Oryza sativa Os06g0136600 protein (Os06g0136600) [Q5VNT9]

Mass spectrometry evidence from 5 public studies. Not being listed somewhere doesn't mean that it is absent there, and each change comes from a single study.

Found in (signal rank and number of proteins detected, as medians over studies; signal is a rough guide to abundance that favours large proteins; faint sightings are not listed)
* leaf; #760 of 6200 (3 studies, 460 to 1400)
* seedling; #970 of 4200 (1 study)
* shoot; #2000 of 4300 (1 study)
* shoot (Oryza sativa with Rhizoctonia solani); #2100 of 4300 (1 study)